ELMO domain-containing protein (ELMO2), Gallus gallus [A0A3Q2UB91]

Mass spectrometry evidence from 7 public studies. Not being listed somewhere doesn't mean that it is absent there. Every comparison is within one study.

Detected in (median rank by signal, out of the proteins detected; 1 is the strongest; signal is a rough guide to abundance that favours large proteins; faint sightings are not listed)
  brain	rank 1900 of 6300 (1 study)
  midbrain	rank 2300 of 5800 (1 study)
  chondrogenic micromass culture	rank 3000 of 5900 (1 study)
  DT40 cells	rank 2900 of 5100 (2 studies, 2700 to 3000)
  bursa of Fabricius (Gallus gallus with Reticuloendotheliosis virus)	rank 3400 of 5600 (1 study)

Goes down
  day 15 vs day 1 of chondrogenic culture — chondrogenic micromass cultures from chicken embryonic limb bud chondroprogenitor cells — 4.1-fold (n=3)

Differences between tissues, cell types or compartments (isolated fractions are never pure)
  migrasomes (collagen) vs cell body — Gallus gallus embryo cells — 1.9-fold higher (n=3)